APOC2 (Apolipoprotein C-II) in Macaca mulatta [G7NMB2]

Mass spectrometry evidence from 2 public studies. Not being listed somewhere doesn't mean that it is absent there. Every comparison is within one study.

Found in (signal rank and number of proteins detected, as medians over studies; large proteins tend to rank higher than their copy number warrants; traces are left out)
femoral vein | #400 of 3300 (1 study)
cerebrospinal fluid | #230 of 750 (1 study)
duodenum | #880 of 5900 (1 study)
carotid artery | #770 of 4500 (1 study)
uterus | #850 of 4800 (1 study)
femoral artery | #780 of 3500 (1 study)
adrenal gland | #1200 of 7100 (1 study)
heart | #920 of 3300 (1 study)
lung | #1300 of 6200 (1 study)
facial skin | #1400 of 3400 (1 study)
fallopian tube | #1900 of 6400 (1 study)
thyroid gland | #1900 of 5000 (1 study)
pituitary gland | #2300 of 7200 (1 study)
spleen | #2300 of 6400 (1 study)
cecum | #2800 of 6500 (1 study)
stomach | #2900 of 6600 (1 study)
skin of back | #2600 of 5300 (1 study)
thymus | #3100 of 6800 (1 study)
pancreas | #2900 of 5300 (1 study)
ileocecum | #3000 of 5300 (1 study)